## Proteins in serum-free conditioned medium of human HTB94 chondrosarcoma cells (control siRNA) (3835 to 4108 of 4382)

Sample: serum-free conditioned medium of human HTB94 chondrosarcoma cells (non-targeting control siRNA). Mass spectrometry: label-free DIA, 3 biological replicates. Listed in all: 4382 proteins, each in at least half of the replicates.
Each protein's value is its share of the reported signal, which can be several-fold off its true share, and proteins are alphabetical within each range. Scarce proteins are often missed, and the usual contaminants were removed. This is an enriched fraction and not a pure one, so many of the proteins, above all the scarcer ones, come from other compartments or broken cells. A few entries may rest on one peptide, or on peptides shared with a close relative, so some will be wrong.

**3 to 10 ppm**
Gene	Protein id	Protein	Annotated in
A8MTW9	A8MTW9	Putative uncharacterized protein ENSP00000380674	secreted
AARS2	Q5JTZ9	Alanine--tRNA ligase, mitochondrial	mitochondrion
ABCC1	P33527	Multidrug resistance-associated protein 1	cell membrane and basolateral cell membrane
ABL1	P00519	Tyrosine-protein kinase ABL1	cytoplasm and cytoskeleton
ABLIM1	O14639	Actin-binding LIM protein 1	cytoplasm and cytoskeleton
ACBD6	Q9BR61	Acyl-CoA-binding domain-containing protein 6	cytoplasm and nucleus
ACOT9	Q9Y305	Acyl-coenzyme A thioesterase 9, mitochondrial	mitochondrion
ACSF3	Q4G176	Malonate--CoA ligase ACSF3, mitochondrial	mitochondrion
ACSS3	Q9H6R3	Acyl-CoA synthetase short-chain family member 3, mitochondrial	mitochondrion
ADAMTS14	Q8WXS8	A disintegrin and metalloproteinase with thrombospondin motifs 14	secreted and extracellular space
ADAMTSL5	Q6ZMM2	ADAMTS-like protein 5	secreted and extracellular space
ADAT2	Q7Z6V5	tRNA-specific adenosine deaminase 2	
AEBP2	Q6ZN18	Zinc finger protein AEBP2	nucleus
AGAP1	Q9UPQ3	Arf-GAP with GTPase, ANK repeat and PH domain-containing protein 1	cytoplasm
AGK	Q53H12	Acylglycerol kinase, mitochondrial	mitochondrion
AHCTF1	Q8WYP5	Protein ELYS	cytoplasm and nucleus
AK6	Q9Y3D8	Adenylate kinase isoenzyme 6	cytoplasm and nucleus
AKT1	P31749	RAC-alpha serine/threonine-protein kinase	cytoplasm and nucleus
AKT3	Q9Y243	RAC-gamma serine/threonine-protein kinase	nucleus and cytoplasm
ALKBH3	Q96Q83	Alpha-ketoglutarate-dependent dioxygenase alkB homolog 3	nucleus and cytoplasm
ANKRD13A	Q8IZ07	Ankyrin repeat domain-containing protein 13A	cell membrane and late endosome
AP4S1	Q9Y587	AP-4 complex subunit sigma-1	Golgi
ARK2N	Q96B23	Protein ARK2N	nucleus
ARL8B	Q9NVJ2	ADP-ribosylation factor-like protein 8B	late endosome membrane and lysosome
ASB9	Q96DX5	Ankyrin repeat and SOCS box protein 9	mitochondrion
ASCC1	Q8N9N2	Activating signal cointegrator 1 complex subunit 1	nucleus
ASCC3	Q8N3C0	Activating signal cointegrator 1 complex subunit 3	nucleus and cytoplasm
ATN1	P54259	Atrophin-1	nucleus and cytoplasm
BAD	Q92934	Bcl2-associated agonist of cell death	mitochondrion and cytoplasm
BCL10	O95999	B-cell lymphoma/leukemia 10	cytoplasm and perinuclear region
BCL7B	Q9BQE9	B-cell CLL/lymphoma 7 protein family member B	
BDH2	Q9BUT1	Dehydrogenase/reductase SDR family member 6	cytoplasm
BLOC1S5	Q8TDH9	Biogenesis of lysosome-related organelles complex 1 subunit 5	
BORCS6	Q96GS4	BLOC-1-related complex subunit 6	lysosome
BSDC1	Q9NW68	BSD domain-containing protein 1	
C16orf89	Q6UX73	UPF0764 protein C16orf89	secreted
C17orf75	Q9HAS0	Protein Njmu-R1	Golgi and cytoplasmic vesicle
C1orf159	Q96HA4	Uncharacterized protein C1orf159	membrane
CA9	Q16790	Carbonic anhydrase 9	nucleus and nucleolus
CACHD1	Q5VU97	VWFA and cache domain-containing protein 1	membrane
CARNMT1	Q8N4J0	Carnosine N-methyltransferase	cytoplasm and cytosol
CBL	P22681	E3 ubiquitin-protein ligase CBL	cytoplasm and cell membrane
CCDC93	Q567U6	Coiled-coil domain-containing protein 93	early endosome
CCM2	Q9BSQ5	Cerebral cavernous malformations 2 protein	cytoplasm
CDC34	P49427	Ubiquitin-conjugating enzyme E2 R1	cytoplasm and nucleus
CEBPZ	Q03701	CCAAT/enhancer-binding protein zeta	nucleus
CLCC1	Q96S66	Chloride channel CLIC-like protein 1	endoplasmic reticulum
CLIP2	Q9UDT6	CAP-Gly domain-containing linker protein 2	cytoplasm and cytoskeleton
CMC4	P56277	Cx9C motif-containing protein 4	mitochondrion
COA6	Q5JTJ3	Cytochrome c oxidase assembly factor 6 homolog	mitochondrion
COG2	Q14746	Conserved oligomeric Golgi complex subunit 2	Golgi
COG3	Q96JB2	Conserved oligomeric Golgi complex subunit 3	Golgi
COG4	Q9H9E3	Conserved oligomeric Golgi complex subunit 4	cytoplasm and cytosol
COG6	Q9Y2V7	Conserved oligomeric Golgi complex subunit 6	Golgi
COL11A1	P12107	Collagen alpha-1(XI) chain	secreted and extracellular space
COMMD1	Q8N668	COMM domain-containing protein 1	nucleus and cytoplasm
COMMD2	Q86X83	COMM domain-containing protein 2	cytoplasm
COMMD7	Q86VX2	COMM domain-containing protein 7	cytoplasmic vesicle
CORO7	P57737	Coronin-7	Golgi and cytoplasmic vesicle
CRELD2	Q6UXH1	Protein disulfide isomerase CRELD2	endoplasmic reticulum
CTDP1	Q9Y5B0	RNA polymerase II subunit A C-terminal domain phosphatase	nucleus and cytoplasm
CTNNBIP1	Q9NSA3	Beta-catenin-interacting protein 1	cytoplasm and nucleus
CTSV	O60911	Cathepsin L2	lysosome
CTTNBP2NL	Q9P2B4	CTTNBP2 N-terminal-like protein	cell projection and lamellipodium
CUSTOS	Q96C57	Protein CUSTOS	nucleus
CYB5R4	Q7L1T6	Cytochrome b5 reductase 4	endoplasmic reticulum
DCP1A	Q9NPI6	mRNA-decapping enzyme 1A	cytoplasm and p-body
DCUN1D4	Q92564	DCN1-like protein 4	nucleus
DDX54	Q8TDD1	ATP-dependent RNA helicase DDX54	nucleus and nucleolus
DHX38	Q92620	Pre-mRNA-splicing factor ATP-dependent RNA helicase PRP16	nucleus
DICER1	Q9UPY3	Endoribonuclease Dicer	cytoplasm and perinuclear region
DIP2B	Q9P265	Disco-interacting protein 2 homolog B	cell projection and dendrite
DLGAP4	Q9Y2H0	Disks large-associated protein 4	membrane
DNAJB12	Q9NXW2	DnaJ homolog subfamily B member 12	endoplasmic reticulum and nucleus
DNM3	Q9UQ16	Dynamin-3	cytoplasm and cytoskeleton
DOCK1	Q14185	Dedicator of cytokinesis protein 1	cytoplasm and membrane
DOCK5	Q9H7D0	Dedicator of cytokinesis protein 5	cytoplasm and cell membrane
DOCK7	Q96N67	Dedicator of cytokinesis protein 7	cell projection and axon
DPH7	Q9BTV6	Diphthine methyltransferase	
DTX3L	Q8TDB6	E3 ubiquitin-protein ligase DTX3L	cytoplasm and nucleus
EFCAB14	O75071	EF-hand calcium-binding domain-containing protein 14	
EGFL7	Q9UHF1	Epidermal growth factor-like protein 7	secreted and extracellular space
EHBP1	Q8NDI1	EH domain-binding protein 1	cytoplasm and membrane
EHMT2	Q96KQ7	Histone-lysine N-methyltransferase EHMT2	nucleus and chromosome
EIF2D	P41214	Eukaryotic translation initiation factor 2D	cytoplasm
ELP5	Q8TE02	Elongator complex protein 5	nucleus and cytoplasm
ENDOD1	O94919	Endonuclease domain-containing 1 protein	secreted
ERBB4	Q15303	Receptor tyrosine-protein kinase erbB-4	cell membrane and nucleus
ETNK1	Q9HBU6	Ethanolamine kinase 1	cytoplasm
EXOC4	Q96A65	Exocyst complex component 4	midbody and midbody ring
FAM114A1	Q8IWE2	Protein NOXP20	cytoplasm
FAM171A1	Q5VUB5	Protein FAM171A1	cell membrane
FARS2	O95363	Phenylalanine--tRNA ligase, mitochondrial	mitochondrion
FAS	P25445	Tumor necrosis factor receptor superfamily member 6	cell membrane and membrane raft
FLAD1	Q8NFF5	FAD synthase	mitochondrion and cytoplasm
GALT	P07902	Galactose-1-phosphate uridylyltransferase	
GCAT	O75600	2-amino-3-ketobutyrate coenzyme A ligase, mitochondrial	mitochondrion and nucleus
GCNT3	O95395	Beta-1,3-galactosyl-O-glycosyl-glycoprotein beta-1,6-N-acetylglucosaminyltransferase 3	Golgi
GGPS1	O95749	Geranylgeranyl pyrophosphate synthase	cytoplasm and perinuclear region
GMPPA	Q96IJ6	Mannose-1-phosphate guanylyltransferase regulatory subunit alpha	cytoplasm
GNL3	Q9BVP2	Guanine nucleotide-binding protein-like 3	nucleus and nucleolus
GPATCH11	Q8N954	G patch domain-containing protein 11	chromosome and centromere
GRK2	P25098	Beta-adrenergic receptor kinase 1	cytoplasm and cell membrane
GTF3C1	Q12789	General transcription factor 3C polypeptide 1	nucleus
GTPBP1	O00178	GTP-binding protein 1	cytoplasm
HCCS	P53701	Holocytochrome c-type synthase	mitochondrion and membrane
HDHD5	Q9BXW7	Haloacid dehalogenase-like hydrolase domain-containing 5	
HEATR1	Q9H583	HEAT repeat-containing protein 1	nucleus and nucleolus
HEATR5B	Q9P2D3	HEAT repeat-containing protein 5B	cytoplasm and perinuclear region
HECTD3	Q5T447	E3 ubiquitin-protein ligase HECTD3	cytoplasm and perinuclear region
HRAS	P01112	GTPase HRas	cell membrane and Golgi
HSD11B1	P28845	11-beta-hydroxysteroid dehydrogenase 1	endoplasmic reticulum
HSPA14	Q0VDF9	Heat shock 70 kDa protein 14	cytoplasm and cytosol
HTT	P42858	Huntingtin	cytoplasm and nucleus
IDH3G	P51553	Isocitrate dehydrogenase [NAD] subunit gamma, mitochondrial	mitochondrion
IFT74	Q96LB3	Intraflagellar transport protein 74 homolog	cell projection and cilium
INPP1	P49441	Inositol polyphosphate 1-phosphatase	
INTS5	Q6P9B9	Integrator complex subunit 5	nucleus and cytoplasm
IPO13	O94829	Importin-13	cytoplasm and nucleus
IRF2	P14316	Interferon regulatory factor 2	nucleus
ITFG1	Q8TB96	T-cell immunomodulatory protein	secreted and membrane
ITM2C	Q9NQX7	Integral membrane protein 2C	lysosome and cell membrane
KAT7	O95251	Histone acetyltransferase KAT7	nucleus and chromosome
LARP4B	Q92615	La-related protein 4B	cytoplasm and cytosol
LHPP	Q9H008	Phospholysine phosphohistidine inorganic pyrophosphate phosphatase	cytoplasm and nucleus
LYRM7	Q5U5X0	Complex III assembly factor LYRM7	mitochondrion
MAN2C1	Q9NTJ4	Alpha-mannosidase 2C1	cytoplasm
MARK2	Q7KZI7	Serine/threonine-protein kinase MARK2	cell membrane and cytoplasm
MB21D2	Q8IYB1	Nucleotidyltransferase MB21D2	
MED17	Q9NVC6	Mediator of RNA polymerase II transcription subunit 17	nucleus
MED24	O75448	Mediator of RNA polymerase II transcription subunit 24	nucleus
MED30	Q96HR3	Mediator of RNA polymerase II transcription subunit 30	nucleus
MED6	O75586	Mediator of RNA polymerase II transcription subunit 6	nucleus
MID1	O15344	E3 ubiquitin-protein ligase Midline-1	cytoplasm and cytoskeleton
MIF4GD	A9UHW6	MIF4G domain-containing protein	cytoplasm and nucleus
MINDY1	Q8N5J2	Ubiquitin carboxyl-terminal hydrolase MINDY-1	
MRM3	Q9HC36	rRNA methyltransferase 3, mitochondrial	mitochondrion
MSTO1	Q9BUK6	Protein misato homolog 1	mitochondrion and cytoplasm
MTMR12	Q9C0I1	Myotubularin-related protein 12	cytoplasm and sarcoplasmic reticulum
MTR	Q99707	Methionine synthase	cytoplasm
MXRA7	P84157	Matrix-remodeling-associated protein 7	membrane
NAA35	Q5VZE5	N-alpha-acetyltransferase 35, NatC auxiliary subunit	cytoplasm
NCAPD3	P42695	Condensin-2 complex subunit D3	nucleus
NCSTN	Q92542	Nicastrin	membrane and cytoplasmic vesicle membrane
NDE1	Q9NXR1	Nuclear distribution protein nudE homolog 1	cytoplasm and cytoskeleton
NDUFA5	Q16718	NADH dehydrogenase [ubiquinone] 1 alpha subcomplex subunit 5	mitochondrion
NDUFAF2	Q8N183	NADH dehydrogenase [ubiquinone] 1 alpha subcomplex assembly factor 2	mitochondrion
NDUFAF7	Q7L592	Protein arginine methyltransferase NDUFAF7, mitochondrial	mitochondrion
NDUFV1	P49821	NADH dehydrogenase [ubiquinone] flavoprotein 1, mitochondrial	mitochondrion
NEMF	O60524	Ribosome quality control complex subunit NEMF	cytoplasm and cytosol
NF1	P21359	Neurofibromin	nucleus and nucleolus
NFRKB	Q6P4R8	Nuclear factor related to kappa-B-binding protein	nucleus
NOM1	Q5C9Z4	Nucleolar MIF4G domain-containing protein 1	nucleus and nucleolus
NRF1	Q16656	Nuclear respiratory factor 1	nucleus
NSMCE3	Q96MG7	Non-structural maintenance of chromosomes element 3 homolog	cytoplasm and nucleus
NSMCE4A	Q9NXX6	Non-structural maintenance of chromosomes element 4 homolog A	nucleus and chromosome
NTAQ1	Q96HA8	Protein N-terminal glutamine amidohydrolase	cytoplasm and cytosol
NUFIP2	Q7Z417	FMR1-interacting protein NUFIP2	nucleus and cytoplasm
NUP35	Q8NFH5	Nucleoporin NUP35	nucleus and nuclear pore complex
OARD1	Q9Y530	ADP-ribose glycohydrolase OARD1	nucleus and nucleoplasm
PALS1	Q8N3R9	Protein PALS1	Golgi and cell membrane
PBRM1	Q86U86	Protein polybromo-1	nucleus
PBXIP1	Q96AQ6	Pre-B-cell leukemia transcription factor-interacting protein 1	cytoplasm and cytoskeleton
PCYT1A	P49585	Choline-phosphate cytidylyltransferase A	cytoplasm and cytosol
PDHX	O00330	Pyruvate dehydrogenase protein X component, mitochondrial	mitochondrion
PDLIM2	Q96JY6	PDZ and LIM domain protein 2	cytoplasm and nucleus
PELO	Q9BRX2	Protein pelota homolog	cytoplasm
PIGR	P01833	Polymeric immunoglobulin receptor	cell membrane and secreted
PIK3C3	Q8NEB9	Phosphatidylinositol 3-kinase catalytic subunit type 3	midbody and late endosome
PIK3R4	Q99570	Phosphoinositide 3-kinase regulatory subunit 4	late endosome and cytoplasmic vesicle
PLEKHO2	Q8TD55	Pleckstrin homology domain-containing family O member 2	
POFUT2	Q9Y2G5	GDP-fucose protein O-fucosyltransferase 2	endoplasmic reticulum and Golgi
POLR1H	Q9P1U0	DNA-directed RNA polymerase I subunit RPA12	nucleus and nucleolus
POLR3A	O14802	DNA-directed RNA polymerase III subunit RPC1	nucleus and cytoplasm
POLR3E	Q9NVU0	DNA-directed RNA polymerase III subunit RPC5	nucleus
PON2	Q15165	Serum paraoxonase/arylesterase 2	membrane
POSTN	Q15063	Periostin	Golgi and secreted
PPIL2	Q13356	RING-type E3 ubiquitin-protein ligase PPIL2	nucleus
PPP1R11	O60927	E3 ubiquitin-protein ligase PPP1R11	
PPP2R5E	Q16537	Serine/threonine-protein phosphatase 2A 56 kDa regulatory subunit epsilon isoform	cytoplasm
PRKCD	Q05655	Protein kinase C delta type	cytoplasm and perinuclear region
PSMB10	P40306	Proteasome subunit beta type-10	cytoplasm and nucleus
PTER	Q96BW5	N-acetyltaurine hydrolase	cytoplasm and cytosol
PTP4A2	Q12974	Protein tyrosine phosphatase type IVA 2	cell membrane and early endosome
RAB11FIP5	Q9BXF6	Rab11 family-interacting protein 5	cytoplasm and recycling endosome membrane
RAB9A	P51151	Ras-related protein Rab-9A	cell membrane and endoplasmic reticulum
RANBP10	Q6VN20	Ran-binding protein 10	cytoplasm and cytosol
RB1	P06400	Retinoblastoma-associated protein	nucleus and cytoplasm
RBFOX2/RBFOX1	O43251	RNA binding protein fox-1 homolog 2	nucleus and cytoplasm
RBM15	Q96T37	RNA-binding protein 15	nucleus and nucleoplasm
RCCD1	A6NED2	RCC1 domain-containing protein 1	chromosome
RFC2	P35250	Replication factor C subunit 2	nucleus
RGS3	P49796	Regulator of G-protein signaling 3	cytoplasm and nucleus
RIF1	Q5UIP0	Telomere-associated protein RIF1	nucleus and chromosome
RILPL1	Q5EBL4	RILP-like protein 1	cytoplasm and cytosol
RIPOR1	Q6ZS17	Rho family-interacting cell polarization regulator 1	cytoplasm and Golgi
RMND5A	Q9H871	E3 ubiquitin-protein transferase RMND5A	nucleus and nucleoplasm
RNF113A	O15541	E3 ubiquitin-protein ligase RNF113A	nucleus
RNF20	Q5VTR2	E3 ubiquitin-protein ligase BRE1A	nucleus
RNF214	Q8ND24	RING finger protein 214	
RNF25	Q96BH1	E3 ubiquitin-protein ligase RNF25	cytoplasm
ROBO4	Q8WZ75	Roundabout homolog 4	
RRAS2	P62070	Ras-related protein R-Ras2	cell membrane and Golgi
RSRC2	Q7L4I2	Arginine/serine-rich coiled-coil protein 2	
RXYLT1	Q9Y2B1	Ribitol-5-phosphate xylosyltransferase 1	Golgi
SCAF1	Q9H7N4	Splicing factor, arginine/serine-rich 19	nucleus
SCAF11	Q99590	Protein SCAF11	nucleus
SEMA4F	O95754	Semaphorin-4F	cell membrane and postsynaptic density
SH3BGR	P55822	SH3 domain-binding glutamic acid-rich protein	
SH3D19	Q5HYK7	SH3 domain-containing protein 19	cytoplasm and nucleus
SIRT1	Q96EB6	NAD-dependent protein deacetylase sirtuin-1	nucleus and pml body
SLC12A2	P55011	Solute carrier family 12 member 2	basolateral cell membrane
SLC25A24	Q6NUK1	Mitochondrial adenyl nucleotide antiporter SLC25A24	mitochondrion
SLC39A14	Q15043	Metal cation symporter ZIP14	cell membrane and apical cell membrane
SMC5	Q8IY18	Structural maintenance of chromosomes protein 5	nucleus and chromosome
SMYD3	Q9H7B4	Histone-lysine N-methyltransferase SMYD3	cytoplasm and nucleus
SNX24	Q9Y343	Sorting nexin-24	cytoplasmic vesicle membrane
SOAT1	P35610	Sterol O-acyltransferase 1	endoplasmic reticulum
SPPL2A	Q8TCT8	Signal peptide peptidase-like 2A	late endosome membrane and lysosome
SRGAP2	O75044	SLIT-ROBO Rho GTPase-activating protein 2	cell membrane and cell projection
ST6GAL1	P15907	Beta-galactoside alpha-2,6-sialyltransferase 1	Golgi and secreted
STK38	Q15208	Serine/threonine-protein kinase 38	nucleus and cytoplasm
STOML2	Q9UJZ1	Stomatin-like protein 2, mitochondrial	cell membrane and mitochondrion
SUN2	Q9UH99	SUN domain-containing protein 2	nucleus and endosome membrane
TAF7	Q15545	Transcription initiation factor TFIID subunit 7	nucleus
TARBP2	Q15633	RISC-loading complex subunit TARBP2	cytoplasm and perinuclear region
TBC1D1	Q86TI0	TBC1 domain family member 1	nucleus
TBL1X	O60907	F-box-like/WD repeat-containing protein TBL1X	nucleus
TCN1	P20061	Transcobalamin-1	secreted
TECPR2	O15040	Tectonin beta-propeller repeat-containing protein 2	
TGFBR1	P36897	TGF-beta receptor type-1	cell membrane and cell junction
TGM2	P21980	Protein-glutamine gamma-glutamyltransferase 2	cytoplasm and cytosol
THOC5	Q13769	THO complex subunit 5	nucleus and cytoplasm
TIMM50	Q3ZCQ8	Mitochondrial import inner membrane translocase subunit TIM50	mitochondrion and nucleus
TMEM109	Q9BVC6	Voltage-gated monoatomic cation channel TMEM109	nucleus and endoplasmic reticulum
TMF1	P82094	TATA element modulatory factor	cytoplasm and nucleus
TMX3	Q96JJ7	Protein disulfide-isomerase TMX3	endoplasmic reticulum
TOR3A	Q9H497	Torsin-3A	cytoplasm and endoplasmic reticulum
TOR4A	Q9NXH8	Torsin-4A	membrane
TPBG	Q13641	Trophoblast glycoprotein	cell membrane
TRAF2	Q12933	TNF receptor-associated factor 2	cytoplasm
TRIM16	O95361	Tripartite motif-containing protein 16	cytoplasm
TRIM24	O15164	Transcription intermediary factor 1-alpha	nucleus and cytoplasm
TRIO	O75962	Triple functional domain protein	cytoplasm and cell projection
TRMT10C	Q7L0Y3	tRNA methyltransferase 10 homolog C	mitochondrion
TRMT2A	Q8IZ69	tRNA (uracil-5-)-methyltransferase homolog A	cytoplasm and cytosol
TTC27	Q6P3X3	Tetratricopeptide repeat protein 27	
TXLNG	Q9NUQ3	Gamma-taxilin	nucleus and cytoplasm
UBE2S	Q16763	Ubiquitin-conjugating enzyme E2 S	
UGT3A1	Q6NUS8	UDP-glucuronosyltransferase 3A1	membrane
UNC5B	Q8IZJ1	Netrin receptor UNC5B	cell membrane and membrane raft
USP11	P51784	Ubiquitin carboxyl-terminal hydrolase 11	nucleus and cytoplasm
USP13	Q92995	Ubiquitin carboxyl-terminal hydrolase 13	cytoplasm
VLDLR	P98155	Very low-density lipoprotein receptor	cell membrane and membrane
VPS11	Q9H270	Vacuolar protein sorting-associated protein 11 homolog	endosome and late endosome membrane
VPS18	Q9P253	Vacuolar protein sorting-associated protein 18 homolog	late endosome membrane and lysosome
VPS26C	O14972	Vacuolar protein sorting-associated protein 26C	endosome
VPS50	Q96JG6	Syndetin	recycling endosome and membrane
VSNL1	P62760	Visinin-like protein 1	
WAC	Q9BTA9	WW domain-containing adapter protein with coiled-coil	nucleus
WDR11	Q9BZH6	WD repeat-containing protein 11	cytoplasm and cytoskeleton
WDR47	O94967	WD repeat-containing protein 47	cytoplasm and cytoskeleton
WRNIP1	Q96S55	ATPase WRNIP1	nucleus and cytoplasm
XPO6	Q96QU8	Exportin-6	nucleus and cytoplasm
XRCC4	Q13426	DNA repair protein XRCC4	nucleus and chromosome
YEATS4	O95619	YEATS domain-containing protein 4	nucleus
YJU2	Q9BW85	Splicing factor YJU2	nucleus
YRDC	Q86U90	Threonylcarbamoyl-AMP synthase	cytoplasm and mitochondrion
ZBTB33	Q86T24	Transcriptional regulator Kaiso	nucleus and cytoplasm
ZC3HC1	Q86WB0	Zinc finger C3HC-type protein 1	nucleus
ZG16B	Q96DA0	Pancreatic adenocarcinoma up-regulated factor	secreted and cytoplasm
ZMIZ1	Q9ULJ6	Zinc finger MIZ domain-containing protein 1	nucleus and nucleoplasm
ZNF326	Q5BKZ1	DBIRD complex subunit ZNF326	nucleus
ZNF609	O15014	Zinc finger protein 609	nucleus